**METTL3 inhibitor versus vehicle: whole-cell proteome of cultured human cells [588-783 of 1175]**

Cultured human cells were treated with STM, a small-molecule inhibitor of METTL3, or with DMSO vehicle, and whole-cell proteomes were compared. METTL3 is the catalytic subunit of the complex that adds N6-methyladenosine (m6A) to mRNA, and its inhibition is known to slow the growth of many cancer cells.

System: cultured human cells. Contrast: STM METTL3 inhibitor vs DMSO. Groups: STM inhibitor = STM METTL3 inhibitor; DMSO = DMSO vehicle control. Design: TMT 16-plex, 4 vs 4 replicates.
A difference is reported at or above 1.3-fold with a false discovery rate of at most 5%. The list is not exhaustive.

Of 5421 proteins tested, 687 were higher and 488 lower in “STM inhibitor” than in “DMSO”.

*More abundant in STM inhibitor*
gene,accession,protein_name,fold_change
PHYH,O14832,"Phytanoyl-CoA dioxygenase, peroxisomal",1.5x
MESD,Q14696,LRP chaperone MESD,1.5x
CNST,Q6PJW8,Consortin,1.5x
AGPAT4,Q9NRZ5,1-acyl-sn-glycerol-3-phosphate acyltransferase delta,1.5x
BPHL,Q86WA6,Serine hydrolase BPHL,1.5x
DNASE1L1,P49184,Deoxyribonuclease-1-like 1,1.5x
FTH1,P02794,Ferritin heavy chain,1.5x
DNAJB12,Q9NXW2,DnaJ homolog subfamily B member 12,1.5x
BCAM,P50895,Basal cell adhesion molecule,1.5x
SLC35B2,Q8TB61,Adenosine 3'-phospho 5'-phosphosulfate transporter 1,1.5x
MOCS1,Q9NZB8,Molybdenum cofactor biosynthesis protein 1,1.5x
BMPR2,Q13873,Bone morphogenetic protein receptor type-2,1.5x
FLAD1,Q8NFF5,FAD synthase,1.5x
ABCC1,P33527,Multidrug resistance-associated protein 1,1.5x
ANTXR2,P58335,Anthrax toxin receptor 2,1.5x
HEBP1,Q9NRV9,Heme-binding protein 1,1.5x
ATP1B1,P05026,Sodium/potassium-transporting ATPase subunit beta-1,1.5x
ATP11B,Q9Y2G3,Phospholipid-transporting ATPase IF,1.5x
TMEM41B,Q5BJD5,Transmembrane protein 41B,1.5x
SDCBP,O00560,Syntenin-1,1.5x
ACAA2,P42765,"3-ketoacyl-CoA thiolase, mitochondrial",1.5x
PAPPA,Q13219,Pappalysin-1,1.5x
IGF1R,P08069,Insulin-like growth factor 1 receptor,1.5x
GPRC5C,Q9NQ84,G-protein coupled receptor family C group 5 member C,1.5x
SEMA3C,Q99985,Semaphorin-3C,1.5x
RDH11,Q8TC12,Retinol dehydrogenase 11,1.5x
ALDH3A2,P51648,Aldehyde dehydrogenase family 3 member A2,1.5x
POGLUT3,Q7Z4H8,Protein O-glucosyltransferase 3,1.5x
CANX,P27824,Calnexin,1.5x
BST2,Q10589,Bone marrow stromal antigen 2,1.5x
ZG16B,Q96DA0,Pancreatic adenocarcinoma up-regulated factor,1.4x
MYOF,Q9NZM1,Myoferlin,1.4x
P4HA1,P13674,Prolyl 4-hydroxylase subunit alpha-1,1.4x
MDH2,P40926,"Malate dehydrogenase, mitochondrial",1.4x
HTATIP2,Q9BUP3,Protein HTATIP2,1.4x
FOXRED2,Q8IWF2,FAD-dependent oxidoreductase domain-containing protein 2,1.4x
FNDC3A,Q9Y2H6,Fibronectin type-III domain-containing protein 3A,1.4x
F11R,Q9Y624,Junctional adhesion molecule A,1.4x
SCAMP2,O15127,Secretory carrier-associated membrane protein 2,1.4x
ERAP1,Q9NZ08,Endoplasmic reticulum aminopeptidase 1,1.4x
NIPA2,Q8N8Q9,Magnesium transporter NIPA2,1.4x
RNF13,O43567,E3 ubiquitin-protein ligase RNF13,1.4x
PMAIP1,Q13794,Phorbol-12-myristate-13-acetate-induced protein 1,1.4x
TMEM106B,Q9NUM4,Transmembrane protein 106B,1.4x
HADH,Q16836,"Hydroxyacyl-coenzyme A dehydrogenase, mitochondrial",1.4x
CSGALNACT2,Q8N6G5,Chondroitin sulfate N-acetylgalactosaminyltransferase 2,1.4x
ATL1,Q8WXF7,Atlastin-1,1.4x
POR,P16435,NADPH--cytochrome P450 reductase,1.4x
BET1L,Q9NYM9,BET1-like protein,1.4x
MIA3,Q5JRA6,Transport and Golgi organization protein 1 homolog,1.4x
CD151,P48509,CD151 antigen,1.4x
VKORC1,Q9BQB6,Vitamin K epoxide reductase complex subunit 1,1.4x
SLC12A7,Q9Y666,Solute carrier family 12 member 7,1.4x
SNX13,Q9Y5W8,Sorting nexin-13,1.4x
ABHD13,Q7L211,Protein ABHD13,1.4x
P4HA2,O15460,Prolyl 4-hydroxylase subunit alpha-2,1.4x
PCYOX1,Q9UHG3,Prenylcysteine oxidase 1,1.4x
ATP2B1,P20020,Plasma membrane calcium-transporting ATPase 1,1.4x
MRM1,Q6IN84,"rRNA methyltransferase 1, mitochondrial",1.4x
COX6B1,P14854,Cytochrome c oxidase subunit 6B1,1.4x
CD44,P16070,CD44 antigen,1.4x
RCN3,Q96D15,Reticulocalbin-3,1.4x
SLC27A1,Q6PCB7,Long-chain fatty acid transport protein 1,1.4x
TMEM104,Q8NE00,Transmembrane protein 104,1.4x
SLC39A11,Q8N1S5,Zinc transporter ZIP11,1.4x
SPRYD4,Q8WW59,SPRY domain-containing protein 4,1.4x
PRELID3B,Q9Y3B1,PRELI domain containing protein 3B,1.4x
EHHADH,Q08426,Peroxisomal bifunctional enzyme,1.4x
H6PD,O95479,GDH/6PGL endoplasmic bifunctional protein,1.4x
PLPP2,O43688,Phospholipid phosphatase 2,1.4x
UXS1,Q8NBZ7,UDP-glucuronic acid decarboxylase 1,1.4x
TMED1,Q13445,Transmembrane emp24 domain-containing protein 1,1.4x
PTRH2,Q9Y3E5,"Peptidyl-tRNA hydrolase 2, mitochondrial",1.4x
MANEA,Q5SRI9,"Glycoprotein endo-alpha-1,2-mannosidase",1.4x
BTN2A1,Q7KYR7,Butyrophilin subfamily 2 member A1,1.4x
HSD17B8,Q92506,(3R)-3-hydroxyacyl-CoA dehydrogenase,1.4x
SLC44A1,Q8WWI5,Choline transporter-like protein 1,1.4x
TACSTD2,P09758,Tumor-associated calcium signal transducer 2,1.4x
HM13,Q8TCT9,Signal peptide peptidase,1.4x
TBC1D10A,Q9BXI6,TBC1 domain family member 10A,1.4x
MGAT1,P26572,"Alpha-1,3-mannosyl-glycoprotein 2-beta-N-acetylglucosaminyltransferase",1.4x
PI4K2B,Q8TCG2,Phosphatidylinositol 4-kinase type 2-beta,1.4x
NCEH1,Q6PIU2,Neutral cholesterol ester hydrolase 1,1.4x
H1-0,P07305,Histone H1.0,1.4x
PGRMC2,O15173,Membrane-associated progesterone receptor component 2,1.4x
GLRX5,Q86SX6,"Glutaredoxin-related protein 5, mitochondrial",1.4x
FKBP2,P26885,Peptidyl-prolyl cis-trans isomerase FKBP2,1.4x
OGDH,Q02218,2-oxoglutarate dehydrogenase complex component E1,1.4x
GRPEL1,Q9HAV7,"GrpE protein homolog 1, mitochondrial",1.4x
SCP2,P22307,Sterol carrier protein 2,1.4x
TIMM9,Q9Y5J7,Mitochondrial import inner membrane translocase subunit Tim9,1.4x
ERN1,O75460,Serine/threonine-protein kinase/endoribonuclease IRE1,1.4x
MCTP1,Q6DN14,Multiple C2 and transmembrane domain-containing protein 1,1.4x
CENPF,P49454,Centromere protein F,1.4x
UGGT1,Q9NYU2,UDP-glucose:glycoprotein glucosyltransferase 1,1.4x
HINT2,Q9BX68,Adenosine 5'-monophosphoramidase HINT2,1.4x
FADS2,O95864,Acyl-CoA 6-desaturase,1.4x
TBRG4,Q969Z0,FAST kinase domain-containing protein 4,1.4x

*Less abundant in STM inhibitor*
symbol,accession,description,fold_change
IPO4,Q8TEX9,Importin-4,1.4x
NRDC,O43847,Nardilysin,1.4x
ATIC,P31939,Bifunctional purine biosynthesis protein ATIC,1.4x
RPL35,P42766,Large ribosomal subunit protein uL29,1.4x
TBCD,Q9BTW9,Tubulin-specific chaperone D,1.4x
RAP1GDS1,P52306,Rap1 GTPase-GDP dissociation stimulator 1,1.4x
TKT,P29401,Transketolase,1.4x
RSF1,Q96T23,Remodeling and spacing factor 1,1.4x
PSMB4,P28070,Proteasome subunit beta type-4,1.4x
CSE1L,P55060,Exportin-2,1.4x
EIF3CL,B5ME19,Eukaryotic translation initiation factor 3 subunit C-like protein,1.4x
UBA1,P22314,Ubiquitin-like modifier-activating enzyme 1,1.4x
KRR1,Q13601,KRR1 small subunit processome component homolog,1.4x
CCT4,P50991,T-complex protein 1 subunit delta,1.4x
CCT2,P78371,T-complex protein 1 subunit beta,1.4x
GSPT1,P15170,Eukaryotic peptide chain release factor GTP-binding subunit ERF3A,1.4x
LSM6,P62312,U6 snRNA-associated Sm-like protein LSm6,1.4x
BABAM2,Q9NXR7,BRISC and BRCA1-A complex member 2,1.4x
DNAH11,Q96DT5,Dynein axonemal heavy chain 11,1.4x
TUBB,P07437,Tubulin beta chain,1.4x
BOLA2,Q9H3K6,BolA-like protein 2,1.4x
H2BC13,Q99880,Histone H2B type 1-L,1.4x
CHD1,O14646,Chromodomain-helicase-DNA-binding protein 1,1.4x
WDR11,Q9BZH6,WD repeat-containing protein 11,1.4x
PSMA3,P25788,Proteasome subunit alpha type-3,1.4x
TUBB2A,Q13885,Tubulin beta-2A chain,1.4x
PPAN,Q9NQ55,Suppressor of SWI4 1 homolog,1.4x
PDLIM2,Q96JY6,PDZ and LIM domain protein 2,1.4x
RPS29,P62273,Small ribosomal subunit protein uS14,1.4x
CKS1B,P61024,Cyclin-dependent kinases regulatory subunit 1,1.4x
PSMC2,P35998,26S proteasome regulatory subunit 7,1.4x
H2AC11,P0C0S8,Histone H2A type 1,1.4x
FKBP5,Q13451,Peptidyl-prolyl cis-trans isomerase FKBP5,1.4x
GSTO1,P78417,Glutathione S-transferase omega-1,1.4x
NAP1L1,P55209,Nucleosome assembly protein 1-like 1,1.4x
JUNB,P17275,Transcription factor JunB,1.4x
CDK7,P50613,Cyclin-dependent kinase 7,1.4x
NANS,Q9NR45,N-acetylneuraminate-9-phosphate synthase,1.4x
CDV3,Q9UKY7,Protein CDV3 homolog,1.4x
ZFC3H1,O60293,Zinc finger C3H1 domain-containing protein,1.4x
OGA,O60502,Protein O-GlcNAcase,1.3x
TGM2,P21980,Protein-glutamine gamma-glutamyltransferase 2,1.3x
OSGEP,Q9NPF4,tRNA N6-adenosine threonylcarbamoyltransferase,1.3x
TCP1,P17987,T-complex protein 1 subunit alpha,1.3x
CHD2,O14647,Chromodomain-helicase-DNA-binding protein 2,1.3x
RRM1,P23921,Ribonucleoside-diphosphate reductase large subunit,1.3x
MAP2K2,P36507,Dual specificity mitogen-activated protein kinase kinase 2,1.3x
EXOSC9,Q06265,Exosome complex component RRP45,1.3x
FAF1,Q9UNN5,FAS-associated factor 1,1.3x
UTP4,Q969X6,U3 small nucleolar RNA-associated protein 4 homolog,1.3x
H2AX,P16104,Histone H2AX,1.3x
PFAS,O15067,Phosphoribosylformylglycinamidine synthase,1.3x
EIF3K,Q9UBQ5,Eukaryotic translation initiation factor 3 subunit K,1.3x
PAFAH1B3,Q15102,Platelet-activating factor acetylhydrolase IB subunit alpha1,1.3x
PSMB5,P28074,Proteasome subunit beta type-5,1.3x
DTD1,Q8TEA8,D-aminoacyl-tRNA deacylase 1,1.3x
PCIF1,Q9H4Z3,mRNA (2'-O-methyladenosine-N(6)-)-methyltransferase,1.3x
RPL7L1,Q6DKI1,Ribosomal protein uL30-like,1.3x
DNAAF10,Q96MX6,Dynein axonemal assembly factor 10,1.3x
EIF3F,O00303,Eukaryotic translation initiation factor 3 subunit F,1.3x
PRPF18,Q99633,Pre-mRNA-splicing factor 18,1.3x
CRLF3,Q8IUI8,Cytokine receptor-like factor 3,1.3x
HSPB1,P04792,Heat shock protein beta-1,1.3x
UBE2M,P61081,NEDD8-conjugating enzyme Ubc12,1.3x
TUBB4B,P68371,Tubulin beta-4B chain,1.3x
PSMB2,P49721,Proteasome subunit beta type-2,1.3x
RPE,Q96AT9,Ribulose-phosphate 3-epimerase,1.3x
CWF19L1,Q69YN2,CWF19-like protein 1,1.3x
DDI2,Q5TDH0,Protein DDI1 homolog 2,1.3x
DOHH,Q9BU89,Deoxyhypusine hydroxylase,1.3x
EIF3E,P60228,Eukaryotic translation initiation factor 3 subunit E,1.3x
BOP1,Q14137,Ribosome biogenesis protein BOP1,1.3x
MZT2B,Q6NZ67,Mitotic-spindle organizing protein 2B,1.3x
TRMT112,Q9UI30,Multifunctional methyltransferase subunit TRM112-like protein,1.3x
TXNL4B,Q9NX01,Thioredoxin-like protein 4B,1.3x
PPP6R1,Q9UPN7,Serine/threonine-protein phosphatase 6 regulatory subunit 1,1.3x
LSM2,Q9Y333,U6 snRNA-associated Sm-like protein LSm2,1.3x
TBCA,O75347,Tubulin-specific chaperone A,1.3x
IPO9,Q96P70,Importin-9,1.3x
ST13,P50502,Hsc70-interacting protein,1.3x
PSMC1,P62191,26S proteasome regulatory subunit 4,1.3x
PSMA5,P28066,Proteasome subunit alpha type-5,1.3x
MDC1,Q14676,Mediator of DNA damage checkpoint protein 1,1.3x
MAT2B,Q9NZL9,Methionine adenosyltransferase 2 subunit beta,1.3x
TMA7,Q9Y2S6,Translation machinery-associated protein 7,1.3x
PSAT1,Q9Y617,Phosphoserine aminotransferase,1.3x
CLIC6,Q96NY7,Chloride intracellular channel protein 6,1.3x
GAPDHS,O14556,"Glyceraldehyde-3-phosphate dehydrogenase, testis-specific",1.3x
PAICS,P22234,Bifunctional phosphoribosylaminoimidazole carboxylase/phosphoribosylaminoimidazole succinocarboxamide synthetase,1.3x
PA2G4,Q9UQ80,Proliferation-associated protein 2G4,1.3x
TUBB8,Q3ZCM7,Tubulin beta-8 chain,1.3x
EEF1B2,P24534,Elongation factor 1-beta,1.3x
PDCD4,Q53EL6,Programmed cell death protein 4,1.3x
HSPBP1,Q9NZL4,Hsp70-binding protein 1,1.3x
EXOSC8,Q96B26,Exosome complex component RRP43,1.3x
XPO1,O14980,Exportin-1,1.3x
SH3GL1,Q99961,Endophilin-A2,1.3x
ZNF185,O15231,Zinc finger protein 185,1.3x